# Chlorocebus sabaeus MRPL28 (Mitochondrial ribosomal protein L28)

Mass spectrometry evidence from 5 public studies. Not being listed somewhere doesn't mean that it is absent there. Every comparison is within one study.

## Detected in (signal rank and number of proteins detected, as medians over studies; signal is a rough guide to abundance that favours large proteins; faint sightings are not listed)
* Vero E6 cells (Chlorocebus sabaeus with Severe acute respiratory syndrome coronavirus 2)  rank 980 of 4300 (4 studies, 670 to 1300)
* Vero E6 cells  rank 1200 of 5100 (2 studies, 880 to 1400)
* COS-7 cells  rank 1600 of 7900 (1 study)